Bacillus subtilis Uncharacterized HTH-type transcriptional regulator YwcC (ywcC)

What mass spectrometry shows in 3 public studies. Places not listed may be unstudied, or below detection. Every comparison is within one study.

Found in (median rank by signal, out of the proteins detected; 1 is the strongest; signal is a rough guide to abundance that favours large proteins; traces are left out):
cultured cells: rank 1100 of 2200 (1 study)

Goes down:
3% ethanol (60 min) vs untreated, in rsbRA/rsbS stop-codon strain, in Bacillus subtilis PY79 cells with stop codons in rsbRA and rsbS and deletion of other stressosome components: quantified only in Stop untreated (n=3)
20 h vs 8 h of biofilm growth, in pellicle biofilm of Bacillus subtilis NCIB 3610: quantified only in 8 h (n=3)
32 h vs 8 h of biofilm growth, in pellicle biofilm of Bacillus subtilis NCIB 3610: quantified only in 8 h (n=3)